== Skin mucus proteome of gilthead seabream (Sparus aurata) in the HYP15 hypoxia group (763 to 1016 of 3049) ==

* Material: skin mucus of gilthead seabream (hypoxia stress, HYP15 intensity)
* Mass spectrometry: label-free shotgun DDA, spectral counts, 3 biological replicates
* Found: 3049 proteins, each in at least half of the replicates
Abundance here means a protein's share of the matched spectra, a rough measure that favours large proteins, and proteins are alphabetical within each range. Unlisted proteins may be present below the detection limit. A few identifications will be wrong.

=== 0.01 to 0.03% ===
* AIG1-type G domain-containing protein (A0A671U0M7)
* Large ribosomal subunit protein eL22 (A0A671VDN9)
* Deoxycytidylate deaminase (A0A671VX37)
* Annexin (A0A671W6F6)
* PARP catalytic domain-containing protein (A0A671XHZ7)
* Caveolae associated protein 2b (A0A671YW72)
* ATP-binding cassette sub-family E member 1 (ABCE1)
* Medium-chain specific acyl-CoA dehydrogenase, mitochondrial (ACADM)
* Very long-chain specific acyl-CoA dehydrogenase, mitochondrial (ACADVL)
* Low molecular weight phosphotyrosine protein phosphatase (ACP1)
* Propionate--CoA ligase (ACSS2)
* N-acyl-aliphatic-L-amino acid amidohydrolase (ACY1)
* Adenylosuccinate synthetase isozyme 2 (ADSS2)
* Adenylosuccinate synthetase (adssl)
* Aldo-keto reductase family 7, member A3 (aflatoxin aldehyde reductase) (AKR7L)
* Delta-aminolevulinic acid dehydratase (ALAD)
* L-glutamate gamma-semialdehyde dehydrogenase (ALDH4A1)
* AMP deaminase (AMPD3)
* Apoptosis inhibitor 5 (API5)
* DCC-interacting protein 13-alpha (APPL1)
* ARF guanine nucleotide exchange factor 2 (ARFGEF2)
* Actin-related protein 2/3 complex subunit 4 (ARPC4)
* Arpin (ARPIN)
* Calcium-transporting ATPase (ATP2A3)
* ATP synthase peripheral stalk subunit OSCP, mitochondrial (ATP5O)
* V-type proton ATPase subunit G (ATP6V1G1)
* Dehydrogenase/reductase SDR family member 6 (BDH2)
* Dual E2 ubiquitin-conjugating enzyme/E3 ubiquitin-protein ligase BIRC6 (BIRC6)
* calcium/calmodulin-dependent protein kinase (camk2d1)
* F-actin-capping protein subunit alpha (capza1b)
* Calcium regulated heat stable protein 1 (carhsp1)
* Carnitine deficiency-associated gene expressed in ventricle 3 (CDV3)
* Charged multivesicular body protein 5 (CHMP5)
* Clathrin interactor 1a (clint1a)
* ATP-dependent clpX-like chaperone, mitochondrial (CLPX)
* UMP-CMP kinase (CMPK1)
* CCR4-NOT transcription complex subunit 1 (CNOT1)
* COP9 signalosome complex subunit 2 (COPS2)
* COP9 constitutive photomorphogenic homolog subunit 7A (COPS7A)
* Casein kinase I isoform alpha (CSNK1A1)
* Cysteine and glycine-rich protein 1 (CSRP1)
* C-terminal binding protein 1 (ctbp1)
* Catenin (cadherin-associated protein), beta 1 (CTNNB1)
* Cathepsin B (CTSB)
* Death-associated protein (DAP)
* Death associated protein 1b (DAPL1)
* m7GpppX diphosphatase (DCPS)
* Dynactin 2 (p50) (DCTN2)
* DNA damage-binding protein 1 (DDB1)
* ATP-dependent RNA helicase (DDX1)
* DENN domain containing 4C (DENND4C)
* Deoxyribose-phosphate aldolase (DERA)
* deoxyhypusine synthase (DHPS)
* 2-oxoadipate dehydrogenase complex component E1 (DHTKD1)
* ATP-dependent RNA helicase DHX15 (DHX15)
* DnaJ homolog subfamily A member 2 (DNAJA2)
* DnaJ homolog subfamily C member 2 (DNAJC2)
* Enoyl CoA hydratase domain containing 2 (ECHDC2)
* Eukaryotic translation elongation factor 1 delta a (guanine nucleotide exchange protein) (eef1da)
* Eukaryotic translation initiation factor 1 (EIF1)
* Eukaryotic translation initiation factor 3 subunit E (eif3ea)
* Eukaryotic translation initiation factor 3 subunit F (EIF3F)
* Eukaryotic translation initiation factor 3 subunit I (EIF3I)
* Eukaryotic translation initiation factor 4H (EIF4H)
* Alpha-endosulfine (ENSA)
* Erythrocyte membrane protein band 4.1 like 3 (EPB41L3)
* Epidermal growth factor receptor pathway substrate 15 (EPS15)
* Endoplasmic reticulum protein 44 (ERP44)
* Epithelial splicing regulatory protein 1 (ESRP1)
* Eukaryotic peptide chain release factor subunit 1 (ETF1)
* Exocyst complex component Sec8 (EXOC4)
* Family with sequence similarity 83 member G (FAM83G)
* FAU ubiquitin like and ribosomal protein S30 fusion a (FAU)
* rRNA 2'-O-methyltransferase fibrillarin (FBL)
* peptidylprolyl isomerase (FKBP15)
* peptidylprolyl isomerase (FKBP2)
* Protein farnesyltransferase/geranylgeranyltransferase type-1 subunit alpha (FNTA)
* Cyclin-G-associated kinase (GAK)
* N-acetylgalactosamine kinase (GALK2)
* GTPase-activating protein and VPS9 domain-containing protein 1 (GAPVD1)
* mannose-1-phosphate guanylyltransferase (GMPPB)
* Glucosamine-6-phosphate isomerase (GNPDA1)
* Golgin A3 (GOLGA3)
* G1 to S phase transition 1, like (gspt1l)
* glutathione transferase (gstt1b)
* Maleylacetoacetate isomerase (GSTZ1)
* Cellular retinoic acid-binding protein 1 (H-FABP)
* Histone deacetylase 1 (HDAC1)
* Guanosine-3',5'-bis(diphosphate) 3'-pyrophosphohydrolase MESH1 (HDDC3)
* Heterogeneous nuclear ribonucleoprotein R (HNRNPR)
* 3-hydroxyacyl-CoA dehydrogenase type-2 (HSD17B10)
* 10 kDa heat shock protein, mitochondrial (HSPE1)
* Insulin-degrading enzyme (IDE)
* Interleukin enhancer binding factor 2 (ILF2)
* Inosine-5'-monophosphate dehydrogenase (IMPDH)
* Inosine-5'-monophosphate dehydrogenase (IMPDH2)
* Importin 7 (IPO7)
* IST1 homolog (IST1)
* Jupiter microtubule associated homolog 2 (JPT2)
* Kinesin light chain (klc1b)
* Cytosol aminopeptidase (LAP3)
* LLGL scribble cell polarity complex component 2 (LLGL2)
* VIT domain-containing protein (LOC115566878)
* Cystatin-B (LOC115570103)
* phosphoenolpyruvate carboxykinase (GTP) (LOC115570473)
* Si:dkey-17e16.9 (LOC115573718)
* Alpha-2-macroglobulin domain-containing protein (LOC115573817)
* Diazepam binding inhibitor, acyl-CoA binding protein (LOC115576979)
* Uncharacterized protein (LOC115576991)
* Keratin, type I cytoskeletal 18-like (LOC115577206)
* Keratin, type II cytoskeletal 8 (LOC115577207)
* ribose-phosphate diphosphokinase (LOC115577330)
* Saxitoxin and tetrodotoxin-binding protein 1-like (LOC115577674)
* RNA helicase (LOC115578451)
* NTF2-related export protein (LOC115578888)
* Poly [ADP-ribose] polymerase (LOC115581324)
* Trichohyalin-like (LOC115581325)
* Ubiquitin associated protein 2b (LOC115581831)
* Phosphatidylinositol transfer protein beta isoform (LOC115582027)
* Uncharacterized LOC115582431 (LOC115582431)
* Complement C3-like (LOC115582832)
* Complement C3-like (LOC115582857)
* LIM domain and actin-binding protein 1-like (LOC115584052)
* Galactose-specific lectin nattectin-like (LOC115584950)
* Neural cell adhesion molecule L1-like protein (LOC115585484)
* Aldo-keto reductase family 1 member B7-like (LOC115585596)
* Charged multivesicular body protein 4Bb (LOC115585719)
* Receptor-interacting serine/threonine-protein kinase 3-like (LOC115586810)
* RNA binding motif protein 4.3 (LOC115589474)
* Disks large homolog 1 (LOC115590749)
* Interferon-induced protein with tetratricopeptide repeats 1-like (LOC115590993)
* RRM domain-containing protein (LOC115591047)
* Calreticulin (LOC115592024)
* Histone H2A (LOC115594645)
* Phosphotransferase (LOC115594786)
* Beta-2-microglobulin (LOC115595308)
* Galectin (LOC115597236)
* LRR binding FLII interacting protein 1 (LRRFIP1)
* Mesencephalic astrocyte-derived neurotrophic factor (MANF)
* Dual specificity mitogen-activated protein kinase kinase 2 (map2k2b)
* S-adenosylmethionine synthase (MAT2A)
* Malic enzyme (ME2)
* Methionine aminopeptidase 2 (METAP2)
* Mixed lineage kinase domain like pseudokinase (MLKL)
* Methylmalonyl-CoA mutase, mitochondrial (MMUT)
* Metastasis associated 1 family, member 2 (MTA2)
* Nucleosome assembly protein 1-like 1 (NAP1L1)
* Nonspecific cytotoxic cell receptor protein-1 (NCCRP-1)
* NHL repeat-containing protein 2 (NHLRC2)
* Nipsnap homolog 3A (C. elegans) (NIPSNAP3B)
* NFKB repressing factor (NKRF)
* Glycylpeptide N-tetradecanoyltransferase (NMT1)
* Proliferation-associated 2G4, a (PA2G4)
* 3'-phosphoadenosine 5'-phosphosulfate synthase 1 (PAPSS1)
* Poly (ADP-ribose) polymerase family, member 12a (PARP12)
* Programmed cell death protein 5 (PDCD5)
* PDS5 cohesin associated factor B (PDS5B)
* Xaa-Pro dipeptidase (PEPD)
* Peptidyl-prolyl cis-trans isomerase (PIN1)
* Phospholipase A2-activating protein (PLAA)
* Pyridoxal phosphate homeostasis protein (PLPBP)
* Phosphomannomutase (PMM2)
* Protein phosphatase 1B (ppm1bb)
* Protein phosphatase 1 regulatory subunit (ppp1r12c)
* Protein phosphatase 2, regulatory subunit B', epsilon isoform b (PPP2R5E)
* cAMP-dependent protein kinase type II-alpha regulatory subunit (PRKAR2A)
* Proteasome subunit beta (PSMB10)
* Proteasome subunit beta (PSMB9)
* Proteasome assembly chaperone 2 (PSMG2)
* Nuclear pore complex protein Nup153 (ptdss1b)
* Tyrosine-protein phosphatase non-receptor type 23 (PTPN23)
* Glutamine--tRNA ligase (QARS1)
* small monomeric GTPase (RAB10)
* small monomeric GTPase (rab11al)
* Rab11 family-interacting protein 1-like (rab11fip1a)
* small monomeric GTPase (rac2)
* Rae1 protein homolog (RAE1)
* Ran-specific GTPase-activating protein (ranbp1)
* Ran-binding protein 3 (RANBP3)
* Rap1 GTPase-GDP dissociation stimulator 1 (RAP1GDS1)
* RNA-binding protein 8A (RBM8A)
* Rho-associated protein kinase (ROCK1)
* Ribulose-phosphate 3-epimerase (RPEL1)
* Large ribosomal subunit protein uL13 (RPL13A)
* 60S ribosomal protein L21 (RPL21)
* Large ribosomal subunit protein uL23 (RPL23A)
* Ribosomal protein L26 (RPL26L1)
* Large ribosomal subunit protein uL29 (RPL35)
* Small ribosomal subunit protein uS11 (RPS14)
* Small ribosomal subunit protein uS10 (RPS20)
* 40S ribosomal protein S21 (RPS21)
* 40S ribosomal protein S25 (RPS25)
* 40S ribosomal protein S27 (rps27.1)
* Small ribosomal subunit protein eS28 (RPS28)
* 40S ribosomal protein S6 (RPS6)
* Rapunzel 5 (rpz5)
* RuvB-like helicase (RUVBL1)
* RuvB-like helicase (RUVBL2)
* Protein S100-A5-like (s100w)
* SUMO-activating enzyme subunit 1 (SAE1)
* Scaffold attachment factor B (safb)
* small monomeric GTPase (sar1b)
* Sec1 family domain-containing protein 1 (SCFD1)
* Protein SEC13 homolog (SEC13)
* Protein transport protein SEC23 (SEC23B)
* SEC23 interacting protein (SEC23IP)
* SEC24 homolog A, COPII coat complex component (SEC24A)
* SEC24 homolog C, COPII coat complex component (sec24c)
* selenide, water dikinase (SEPHS2)
* Septin-type G domain-containing protein (septin4b)
* Splicing factor 3b, subunit 2 (SF3B2)
* Si:ch73-173p19.1 (si:ch73-173p19.1)
* ADP/ATP translocase (si:dkey-251i10.1)
* non-specific serine/threonine protein kinase (SLK)
* SNF2 related chromatin remodeling ATPase 5 (SMARCA1)
* Small nuclear ribonucleoprotein Sm D2 (SNRPD2)
* Sorting nexin 12 (SNX12)
* Serine peptidase inhibitor, Kunitz type 1 a (spint1a)
* SLIT-ROBO Rho GTPase-activating protein 2 (SRGAP2C)
* Signal recognition particle subunit SRP72 (SRP72)
* protein-serine/threonine phosphatase (SSH3)
* START domain-containing protein 10 (stard14)
* Signal transducer and activator of transcription (STAT3)
* non-specific serine/threonine protein kinase (STK10)
* Serine-threonine kinase receptor-associated protein (STRAP)
* Succinate--CoA ligase (SUCLG2)
* Sulfotransferase (SULT1C4)
* TAF15 RNA polymerase II, TATA box binding protein (TBP)-associated factor (taf15)
* Tumor necrosis factor, alpha-induced protein 8-like 2b (TNFAIP8L2)
* Tpd52 like 2b (TPD52L2)
* EKC/KEOPS complex subunit TPRKB (tprkb)
* E3 ubiquitin-protein ligase (TRIP12)
* Elongation factor Tu (TUFM)
* Uveal autoantigen with coiled-coil domains and ankyrin repeats (UACA)
* UDP-N-acetylglucosamine pyrophosphorylase 1, like 1 (UAP1L1)
* SUMO-activating enzyme subunit 2 (UBA2)
* Ubiquitin-like modifier-activating enzyme 6 (UBA6)
* Ubiquitin-conjugating enzyme E2Ia (UBE2I)
* Ubiquilin-4 (UBQLN4)
* Ubiquitin carboxyl-terminal hydrolase (UCHL3)
* UDP-glucose 6-dehydrogenase (UGDH)
* Vacuolar protein sorting-associated protein 29 (VPS29)
* non-specific serine/threonine protein kinase (VRK1)
* Tryptophan--tRNA ligase, cytoplasmic (WARS1)
* DNA helicase (XRCC6)
* 5'-3' exoribonuclease (XRN2)
* 14-3-3 protein epsilon (YWHAE)
* Tyrosine 3-monooxygenase/tryptophan 5-monooxygenase activation protein gamma (YWHAG)
* Zinc finger CCCH-type containing 11A (zc3h11a)
* CCHC-type zinc finger, nucleic acid binding protein a (ZCCHC13)
* Zgc:152951 (zgc:152951)
* EF-hand domain-containing protein (zgc:153867)
* Zgc:162944 (zgc:162944)
* non-specific serine/threonine protein kinase (zmp:0000000881)